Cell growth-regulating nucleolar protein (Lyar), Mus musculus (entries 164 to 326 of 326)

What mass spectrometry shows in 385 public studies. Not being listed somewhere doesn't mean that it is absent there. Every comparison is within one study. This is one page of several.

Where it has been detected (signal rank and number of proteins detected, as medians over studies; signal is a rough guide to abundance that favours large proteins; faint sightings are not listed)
- liver	#3300 of 6100 (30 studies, middle half 2700 to 3700)
- splenic red pulp macrophages	#3400 of 6400 (1 study)
- macrophages	#3100 of 5500 (2 studies)
- colon (Mus musculus with Citrobacter rodentium)	#3000 of 4700 (1 study)
- γδT17 cells	#3400 of 6100 (1 study)
- striatum	#3800 of 7700 (2 studies, 3200 to 4500)
- glomeruli	#4400 of 9700 (1 study)
- embryonic cerebral cortex	#3500 of 6200 (2 studies, 2500 to 4400)
- cerebellum	#3600 of 6600 (3 studies, 2300 to 4500)
- pancreatic islets	#3300 of 5500 (1 study)
- kidney	#3900 of 7400 (5 studies, 2900 to 5000)
- lung	#3600 of 6300 (7 studies, 1200 to 5400)
- soleus muscle	#3200 of 4800 (1 study)
- brown adipose tissue	#3700 of 6300 (2 studies, 2500 to 4900)
- pancreatic epithelial cells	#3400 of 5400 (1 study)
- spinal cord macrophages	#4300 of 8400 (1 study)
- iKras PDAC cells	#3400 of 5100 (1 study)
- calvarial osteoblasts	#3300 of 4800 (1 study)
- dorsal root ganglion	#4200 of 7600 (2 studies, 3000 to 5400)
- ileum	#3800 of 6100 (1 study)
- MIN6 cells	#4500 of 8300 (1 study)
- large intestine	#4300 of 7300 (1 study)
- brain	#4600 of 7800 (3 studies, 3000 to 4700)
- proximal colon	#4100 of 5900 (1 study)
- stomach	#4700 of 7700 (3 studies, 4500 to 5400)
- distal colon	#4200 of 6000 (1 study)
- lung fibroblasts	#4600 of 7100 (1 study)
- heart	#4400 of 6500 (3 studies, 2800 to 4400)
- cultured microglia	#4600 of 7000 (1 study)
- ovary	#5000 of 7900 (1 study)
- primary neurons	#5700 of 9200 (1 study)
- gonadal white adipocytes	#5300 of 7600 (1 study)
- thoracic aorta	#5500 of 7900 (1 study)
- visceral adipose tissue	#5900 of 8700 (1 study)
- cerebral cortex	#6000 of 8600 (1 study)

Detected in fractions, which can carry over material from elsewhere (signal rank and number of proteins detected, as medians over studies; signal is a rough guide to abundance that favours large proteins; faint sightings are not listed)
- testis, 80S ribosomes	#45 of 1400 (1 study)
- pachytene/diplotene/diakinesis spermatocytes, chromatin	#68 of 2000 (1 study)
- embryonic stem cells, mitotic chromosomes	#210 of 3100 (1 study)
- embryonic stem cells, ribosome-associated proteins	#100 of 730 (1 study)
- embryonic stem cells, nucleus	#250 of 4200 (3 studies, 110 to 550)
- embryonic stem cells, chromatin	#230 of 3400 (6 studies, 100 to 310)
- C2C12 cells, nucleus	#300 of 5800 (1 study)
- embryonic stem cells, acid-extracted histones	#150 of 1200 (1 study)
- pluripotent stem cells, chromatin	#330 of 5600 (1 study)
- early differentiated embryonic stem cells, chromatin	#320 of 4200 (1 study)
- leptotene/zygotene spermatocytes, chromatin	#220 of 1700 (1 study)
- neocortex, 80S ribosomes	#270 of 2200 (1 study)
- epiblast stem cells, chromatin	#360 of 4000 (1 study)
- induced regulatory T cells, cell surface	#280 of 2400 (1 study)
- embryonic tissues, ribosomes	#160 of 570 (1 study)
- embryonic stem cells, ribosome pellet	#180 of 730 (1 study)
- MC38 cells, culture medium	#300 of 1800 (1 study)
- embryonic stem cells, nuclear extract	#410 of 3200 (2 studies, 220 to 610)
- retina outer nuclear layer, outer nuclear layer	#420 of 3200 (1 study)
- macrophages, ribosomes	#370 of 1400 (1 study)
- forebrain excitatory neurons, nucleus	#480 of 2100 (1 study)
- neocortex, polysomes	#470 of 2000 (1 study)
- embryonic stem cells, cytosol	#710 of 3300 (1 study)
- mesothelial cells, membranes	#1400 of 6000 (1 study)
- stem cells, chromatin	#1400 of 4600 (1 study)
- bone marrow, cytoplasm	#1800 of 7300 (1 study)
- bone marrow, membranes	#2200 of 8900 (1 study)
- C2C12 cells, cytoplasm	#2100 of 6900 (1 study)
- brain microvessels, microvascular fragments	#2500 of 9100 (1 study)

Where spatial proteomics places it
- nucleus	RAW264.7 cells
- nucleus, non-chromatin	E14TG2a cells

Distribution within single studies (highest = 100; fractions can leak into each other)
- glomerular endothelial cells 100, mesangial cells 49, podocytes 45
- blastocyst 100, morula 65, 8-cell embryo 48, 4-cell embryo 24, down to MII oocytes 9
- BV-2 cells 100, microglia 48, cultured microglia 10
- dorsal spinal cord 100, paw skin 17, dorsal root ganglion 6
- fractions of neural stem cells: nucleus 100, whole 32, cytosol 22
- cerebellum 100, tectum 55, olfactory bulb 55, septum 52, down to hippocampus 40

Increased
- mouse oocytes and preimplantation embryos; 8-cell embryo vs 4-cell embryo: 2x (n=3)
- primary B cells from mouse lymph nodes, activated in culture; LPS + IL-4 stimulation vs naive: 3.3x (n=3)
- primary B cells from mouse lymph nodes; activated vs naive: 5.5x (n=3)
- CD19+ B cells sorted from lymph nodes of adult C57BL/6 mice; LPS and IL-4 (24 h) vs naive: 3.5x (n=3)
- splenic CD23+ B cells from mice, purified and stimulated in vitro; TLR9 ligand added vs none, in wild-type B cells stimulated with anti-IgM and anti-CD40: 1.6x (n=4)
- splenic CD23+ B cells from mice, purified and stimulated in vitro; TLR9 ligand added vs none, in Rock1 knockout B cells stimulated with anti-IgM and anti-CD40: 1.5x (n=4)
- B cells purified from lymph nodes of adult C57BL/6 mice; anti-CD40 (40 h) vs naive: 2.3x (n=3)
- B cells purified from lymph nodes of adult C57BL/6 mice; anti-CD40 + IL-4 (40 h) vs naive: 4.8x (n=3)
- B cells purified from lymph nodes of adult C57BL/6 mice; anti-IgM (40 h) vs naive: 5x (n=3)
- B cells purified from lymph nodes of adult C57BL/6 mice; anti-IgM + anti-CD40 (40 h) vs naive: 6.3x (n=3); this study has 2 more such comparisons
- blastocysts from C57BL/6J female x PWK/PhJ male mice, cultured in vitro from 8-cell embryos vs full-grown oocytes of C57BL/6J female mice; blastocyst vs full-grown oocyte: 4.5x (n=2)
- flow-sorted bone marrow neutrophils of adult mice; Candida albicans infection (5 days) vs PBS injection: 2.6x (n=3)
- C2C12 mouse myotubes; T-cadherin siRNA vs control siRNA: 1.6x (n=4)
- primary CD4+ T cells from mice transduced with an empty vector; CD3/CD28 activation for 24 h vs non-stimulated, empty vector: 1.5x (n=4)
- primary CD4+ T cells from mice transduced with an empty vector; CD3/CD28 activation for 48 h vs non-stimulated, empty vector: 1.8x (n=4)
- CD8+ T cells from wild-type mice; CD3/CD28 stimulation for 48 h vs not stimulated, Foxk1 knockout: 4x (n=4)
- isolated colonic epithelial cells of mice; epithelial Dhps deletion vs floxed control, both infected with Citrobacter rodentium: 2.3x (n=3)
- EpCAM+ colonic epithelial cells sorted from distal colon of C57BL/6 mice; wild-type C. rodentium-attached cells (6 dpi) vs uninfected: 2x (n=3)
- EpCAM+ colonic epithelial cells sorted from distal colon of C57BL/6 mice; CRM12 C. rodentium-attached cells (6 dpi) vs uninfected: 2.4x (n=3)
- mouse embryonic fibroblasts and early iPSC colonies during reprogramming with Yamanaka factors; CYLD-deficient vs wild-type, day 4 of reprogramming: 1.9x (n=3)
- mouse embryonic fibroblasts and early iPSC colonies during reprogramming with Yamanaka factors; day 3 vs day 0 of reprogramming, wild-type: 1.8x (n=3)
- mouse embryonic fibroblasts and early iPSC colonies during reprogramming with Yamanaka factors; day 3 vs day 0 of reprogramming, CYLD-deficient: 2x (n=3)
- mouse embryonic stem cells (E14TG2a) differentiated towards epiblast-like cells; 48 h of epiblast-like cell induction vs untreated: 1.6x (n=4)
- mouse embryonic stem cells (E14TG2a) differentiated towards epiblast-like cells; 72 h of epiblast-like cell induction vs untreated: 1.9x (n=4)
- mouse E14Tg2a embryonic stem cells; serum/LIF steady state vs 2iL ground state: 1.9x (n=3)
- mouse E14Tg2a embryonic stem cells; epiblast-like stem cells (72 h) vs 2iL ground state: 2.1x (n=3)
- mouse E14Tg2a embryonic stem cells; 2iL to serum/LIF for 3 days vs 2iL: 2x (n=3)
- mouse E14Tg2a embryonic stem cells; 2iL to serum/LIF for 7 days vs 2iL: 2x (n=3)
- ribosome-associated proteins enriched by RAPIDASH from mouse E14 embryonic stem cells vs ribosome-containing sucrose cushion pellet from mouse E14 embryonic stem cells; RAPIDASH eluate vs sucrose cushion pellet: 2.3x (n=3)
- RNA-crosslinked protein interface fraction (OOPS) of mouse iKras pancreatic ductal adenocarcinoma cells; Kras G12D induction (doxycycline 24 h) vs uninduced: 1.6x (n=6)
- intestinal epithelial cells isolated from the colon of mice; wild-type Citrobacter rodentium infection vs uninfected: 2.7x (n=2)
- liver of mice; advanced NASH (fibrotic) vs normal: 1.7x (n=8)
- mouse MBEC4 brain microvascular endothelial cells; low arginine vs normal arginine medium, both with DMSO: 2x (n=3)
- mouse MBEC4 brain microvascular endothelial cells; low arginine vs normal arginine medium, both with GCN2iB: 1.8x (n=3)
- naive CD4+ T cells purified from spleens of mice; 24 h activation with anti-CD3/CD28 vs resting, young mice: 6.1x (n=3)
- flow-sorted splenic CD4+ T cells from Plasmodium chabaudi-infected mice at day 6 of infection; activated (CD11a-positive) vs control (CD11a-negative) CD4+ T cells, in wild-type mice: 2x (n=3)
- flow-sorted splenic CD4+ T cells from Plasmodium chabaudi-infected mice at day 6 of infection; activated (CD11a-positive) vs control (CD11a-negative) CD4+ T cells, in P2rx7 knockout mice: 2.6x (n=3)
- in vitro-expanded IL-17-producing γδ T cells from mouse lymph nodes; IL-1β and IL-23 (psoriatic) vs IL-7 alone (homeostatic): 1.7x (n=12)

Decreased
- primary B cells from mouse lymph nodes; MYCi361 vs untreated, both activated: 1.6x (n=3)
- brain of C57BL/6J mice; 4 weeks vs 1 week of age: 1.6x (n=9)
- anti-CD3-activated CD8 T cells from spleens of OT-I/Cas9 mice, expanded in culture; Tmed10 knockout vs non-targeting control sgRNA: 1.5x (n=6)
- EpCAM+ colonic epithelial cells sorted from distal colon of C57BL/6 mice; C. rodentium-attached vs non-attached cells, wild-type infection at 6 dpi: 1.5x (n=3)
- EpCAM+ colonic epithelial cells sorted from distal colon of C57BL/6 mice; C. rodentium-attached vs non-attached cells, CRM12 infection at 6 dpi: 1.3x (n=3)
- immortalized mouse embryonic fibroblasts; Lonp1 siRNA knockdown vs non-targeting siRNA, both in Clpp knockout cells: 1.6x (n=3)
- chromatin purified by SPACE from 46C mouse embryonic stem cells; 2i + LIF medium vs serum + LIF medium: 1.6x (n=2)
- mouse EPP2 pancreatic cancer cells with doxycycline-induced Cas9; Ctu1 knockout vs control, both with 50 nM rapamycin: 1.7x (n=5)
- mouse EPP2 pancreatic cancer cells with doxycycline-induced Cas9; Elp3 knockout vs control, both with 50 nM rapamycin: 1.8x (n=5)
- mouse EPP2 pancreatic cancer cells with doxycycline-induced Cas9; 50 nM rapamycin (40 h) vs DMSO in Ctu1 knockout cells: 1.6x (n=5)
- mouse EPP2 pancreatic cancer cells with doxycycline-induced Cas9; 50 nM rapamycin (40 h) vs DMSO in Elp3 knockout cells: 1.6x (n=5)
- mouse embryonic stem cell-derived gastruloids; 120 h vs 0 h: 1.7x (n=3)
- neutrophils differentiated from mouse Hoxb8 cells for 4 days vs mouse Hoxb8 cell-derived progenitors, before differentiation; day 4 neutrophils vs day 0 progenitors, control cells: 17x (n=3)
- mini-gut organoids grown from mouse Lgr5+ intestinal stem cells in Matrigel; differentiated enterocyte-like state (Wnt inhibition with IWP-2) vs crypt-like state (Wnt stimulation with CHIR99021): 3.4x (n=3)
- mini-gut organoids grown in Matrigel from mouse Lgr5+ intestinal stem cells; differentiated (Wnt inhibition, IWP-2) vs crypt-like (Wnt stimulation, CHIR99021): 3.5x (n=3)
- kidney of C57BL/6J mice; 4 weeks vs 1 week of age: 1.7x (n=10)
- whole lenses of postnatal day 1 C57BL/6J mice vs whole lenses of embryonic day 15.5 C57BL/6J mice; postnatal day 1 vs embryonic day 15.5, wild type: 1.8x (n=3)
- quiescent primary lung fibroblasts from mice, grown to confluence in culture; 450 mOsm/l medium vs 350 mOsm/l control, both at 37 °C: 1.5x (n=2)
- quiescent primary lung fibroblasts from mice, grown to confluence in culture; 32 °C vs 37 °C, both in 350 mOsm/l medium: 1.5x (n=2)
- matrix vesicles isolated from extracellular matrix of MC3T3-E1 mouse osteoblast cultures; day 21 vs day 7 of osteogenic differentiation: 5.3x (n=3)
- mouse prostate cancer MPC3 cells; RNF185 shRNA knockdown vs empty pLKO vector control: 1.5x (n=3)
- neocortex lysate of CD-1 mice; E15.5 vs E14: 4.2x (n=3)
- oocytes isolated from mouse ovaries; postnatal day 5 vs day 2: 2.9x (n=6)
- primary hepatocytes isolated from liver of adult male C57BL/6NTac mice and 2D-cultured vs liver of adult male C57BL/6NTac mice; 24 h 2D culture of primary hepatocytes vs whole liver: 1.9x (n=8)
- neural retina of mice; AdipoR1 knockout vs wild type: 1.8x (n=6)
- spleen of C57BL/6J mice; 4 weeks vs 1 week of age: 1.7x (n=10)
- spleen of C57BL/6J mice; 8 weeks vs 4 weeks of age: 1.6x (n=10)
- testis of six-week-old male C57 mice; NHWD870 (4 mg/kg, 3 weeks) vs untreated: 1.6x (n=3)

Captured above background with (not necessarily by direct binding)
- affinity pull-downs from cultured mouse cells; FUS pull-down vs control pull-down: 4.4x (n=4)
- nuclear extracts of mouse embryonic stem cells incubated with beads; Klf2 pull-down vs control pull-down: 4.5x (n=2, technical repeats)
- anti-FLAG pull-downs from Eif4a2-knockout mouse embryonic stem cells; FLAG-Eif4a2 isoform 1 pull-down vs empty FLAG vector: 4.5x (n=3)
- EU-RNA click-chemistry pull-downs from mouse embryonic stem cells; EU-labelled vs no-EU control, 0 h of NANOG degradation: 2.5x (n=3)
- EU-RNA click-chemistry pull-downs from mouse embryonic stem cells; EU-labelled vs no-EU control, 2 h of NANOG degradation: 2.8x (n=3)
- anti-FLAG pull-downs from nuclear extracts of mouse embryonic stem cells; Flag-SUZ12-L pull-down vs untagged Suz12 knockout: 4x (n=3)
- anti-KLF5 and control IgG immunoprecipitations from mouse E14 embryonic stem cells; KLF5 antibody pull-down vs IgG control: quantified only in ESC KLF5 (n=3)

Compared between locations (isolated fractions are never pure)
- extracellular vesicles from mouse 4T1 breast cancer cells; MoVes vs small EVs: 5.1x lower (n=3)
- Mus musculus; cerebellum vs frontal cortex: 2x higher (n=8)
- Mus musculus; dorsal spinal cord vs dorsal root ganglia: 17x higher (n=6)
- Mus musculus; kidney vs brain: 1.7x lower (n=2)
- Mus musculus nuclear extract; kidney vs liver, ZT4: 1.5x lower (n=3)
- Mus musculus nuclear extract; kidney vs liver, ZT10: 2.5x lower (n=3)
- Mus musculus nuclear extract; lung vs liver, ZT7: 3.2x lower (n=3)
- Mus musculus; mesangial cells vs endothelial cells: 1.9x lower (n=5)
- mouse neural stem cells; nucleus vs whole cell input: 3.1x higher (n=4)
- mouse neural stem cells; nucleus vs cytosol: 4.3x higher (n=4)
- Mus musculus; pDC vs cDC1: 1.7x lower (n=4)
- Mus musculus; podocytes vs endothelial cells: 2x lower (n=5)
- Mus musculus; preCFU-E vs preMegE, both wild type: 1.7x higher (n=3)
- Mus musculus; outer nuclear layer vs photoreceptor segments, in control mice: 9.4x higher (n=6)
- Mus musculus T-cell blasts; TIS vs parental cell lysate: 20x lower (n=3)
- Mus musculus T-cell blasts; exosomes vs parental cell lysate: 7.9x lower (n=3)
- Mus musculus; thymus vs spleen: quantified only in thymus (n=3)

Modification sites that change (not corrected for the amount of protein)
- S253 phosphorylation (Q08288): mouse Ba/F3 pro-B cells expressing JAK2; JAK2 V617F vs wild-type JAK2, both untreated: quantified only in V617F untreated (n=4)